NP_990156.2 (ubiquitin carboxyl-terminal hydrolase isozyme L3) in Gallus gallus

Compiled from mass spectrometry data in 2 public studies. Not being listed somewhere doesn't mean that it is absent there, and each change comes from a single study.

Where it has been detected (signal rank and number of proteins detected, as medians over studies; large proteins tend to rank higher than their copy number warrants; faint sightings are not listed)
* DF-1 cells (Gallus gallus with Infectious bursal disease virus): rank 420 of 2900 (1 study)
* DF-1 cells: rank 460 of 2800 (1 study)
* upper beak epithelium: rank 700 of 1500 (1 study)
* egg tooth: rank 730 of 1400 (1 study)